RBM12B (Uncharacterized protein), Gallus gallus

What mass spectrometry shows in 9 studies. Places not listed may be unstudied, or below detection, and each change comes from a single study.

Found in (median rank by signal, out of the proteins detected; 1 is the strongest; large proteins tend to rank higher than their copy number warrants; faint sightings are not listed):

- bursa of Fabricius (Gallus gallus with Reticuloendotheliosis virus)  #250 of 5600 (1 study)
- chondrogenic micromass culture  #950 of 5900 (1 study)
- DT40 cells  #1200 of 5100 (2 studies, 1200 to 1300)
- midbrain  #1600 of 5800 (1 study)
- brain  #1800 of 6300 (1 study)
- liver  #2500 of 5300 (1 study)

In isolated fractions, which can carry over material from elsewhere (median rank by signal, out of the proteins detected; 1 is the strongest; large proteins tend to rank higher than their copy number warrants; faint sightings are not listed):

- DT40 cells, chromatin  #170 of 4200 (1 study)

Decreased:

- day 15 vs day 1 of chondrogenic culture, in chondrogenic micromass cultures from chicken embryonic limb bud chondroprogenitor cells: 4.1x (n=3)
- day 6 vs day 1 of chondrogenic culture, in chondrogenic micromass cultures from chicken embryonic limb bud chondroprogenitor cells: 3x (n=3)

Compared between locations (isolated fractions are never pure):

- migrasomes (collagen) vs cell body, in Gallus gallus embryo cells: 2.8x lower (n=3)
- migrasomes (trypsin) vs cell body, in Gallus gallus embryo cells: 2.5x lower (n=2)

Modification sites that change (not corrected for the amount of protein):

- S299+S301 phosphorylation (Q5ZHZ9): 4 h incubation at 37.8 °C vs diapause, in chicken embryos (blastoderm): 1.4x higher (n=3)
- S536 phosphorylation (Q5ZHZ9): 4 h incubation at 37.8 °C vs diapause, in chicken embryos (blastoderm): 1.4x higher (n=3)